# CELE_H17B01.2 – Collagen alpha-5(IV) chain in Caenorhabditis elegans

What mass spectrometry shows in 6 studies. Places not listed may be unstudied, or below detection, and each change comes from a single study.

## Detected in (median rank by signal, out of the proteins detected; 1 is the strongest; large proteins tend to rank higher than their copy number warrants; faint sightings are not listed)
  whole body | #1800 of 4900 (2 studies, 1200 to 2300)
  young adult | #3700 of 5400 (1 study)

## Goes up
  whole adult C. elegans worms | day 15 vs day 1 of adulthood, wild type | 2.8x (n=4)
  whole adult Caenorhabditis elegans worms fed E. coli HT115 | adult day 12 vs adult day 2, both control RNAi | 2.6x (n=5)

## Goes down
  whole wild-type Caenorhabditis elegans nematodes | urolithin A vs untreated | 1.7x (n=3)

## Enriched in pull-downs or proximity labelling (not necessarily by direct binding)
  mixed-stage Caenorhabditis elegans whole-animal lysates, GS-tag affinity purifications | GS::RPM-1 (wild-type or ligase-dead) pull-down vs GS::GFP pull-down | 2.8x (n=6)